# Polar metabolites in day-160 brain organoids from people with PMM2-CDG compared with control organoids

PMM2-CDG is an inherited deficiency of phosphomannomutase 2, which converts mannose-6-phosphate to mannose-1-phosphate on the route to GDP-mannose and the sugars used in N-glycosylation. The disorder mainly affects the nervous system. Brain organoids grown from stem cells of affected individuals and of controls were cultured for 160 days and then profiled by LC-MS for a small set of polar metabolites, including those of glucose and mannose metabolism.

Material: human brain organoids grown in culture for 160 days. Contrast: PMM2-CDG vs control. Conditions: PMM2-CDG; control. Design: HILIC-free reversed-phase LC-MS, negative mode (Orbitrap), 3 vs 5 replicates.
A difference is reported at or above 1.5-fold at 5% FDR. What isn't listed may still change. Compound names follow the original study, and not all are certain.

Of 7 compounds compared, 1 was higher and none lower in “PMM2-CDG” than in “control”.

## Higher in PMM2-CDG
name	fold change
Glucose 6-phosphate	31x

Glucose 6-phosphate stands out as strongly raised in PMM2-CDG organoids; it sits upstream of mannose-6-phosphate, which forms from fructose 6-phosphate via phosphomannose isomerase. The patient and control organoids come from different people, and the replicates are organoids from a few cell lines rather than independent individuals, so part of any difference could reflect the individual stem cell lines rather than the enzyme deficiency alone. A small set of compounds was measured.